Homo sapiens MPZL3 (Myelin protein zero-like protein 3)

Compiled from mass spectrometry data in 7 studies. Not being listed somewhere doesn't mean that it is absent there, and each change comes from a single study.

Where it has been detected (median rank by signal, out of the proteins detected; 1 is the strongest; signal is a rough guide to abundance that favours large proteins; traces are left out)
- Huh7 cells [rank 4700 of 7400 (1 study)]
- MCF7 cells [rank 5400 of 8900 (1 study)]

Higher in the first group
- gefitinib (48 h) vs untreated, both with control siRNA [human A431 epidermoid carcinoma cells]: 1.3× (n=3)
- gefitinib (48 h) vs untreated, both with BCL6 siRNA [human A431 epidermoid carcinoma cells]: 1.6× (n=3)
- 10 mM FAC vs untreated [human Huh7 hepatoma cells]: 2.4× (n=4)
- 1 mM FAC with copper vs untreated [human Huh7 hepatoma cells]: 1.7× (n=4)
- 10 mM FAC with copper vs untreated [human Huh7 hepatoma cells]: 2.1× (n=4)
- 10 nM R1881 vs ethanol vehicle [human LNCaP cells grown in charcoal-stripped serum medium]: 2.1× (n=3)
- acidic pH 6.4 vs pH 7.4, both in hypoxia [human SW1222 colorectal cancer cells]: 4.9× (n=3)

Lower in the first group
- IFN-γ (24 h) vs no IFN-γ, both with PTP4A1 siRNA [human NCI-H1944 lung adenocarcinoma cells]: 2× (n=3)